## CTHT_0046150, peptidylprolyl isomerase in Chaetomium thermophilum

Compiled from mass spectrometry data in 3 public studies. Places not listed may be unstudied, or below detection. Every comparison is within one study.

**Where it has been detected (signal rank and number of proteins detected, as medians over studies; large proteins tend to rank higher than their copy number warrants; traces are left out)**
mycelium — #170 of 3700 (1 study)
cultured cells — #200 of 5000 (1 study)

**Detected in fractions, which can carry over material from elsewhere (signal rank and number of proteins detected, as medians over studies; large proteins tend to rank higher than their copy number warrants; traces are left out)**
cultured cells, high-molecular-weight SEC fractions — #120 of 3000 (1 study)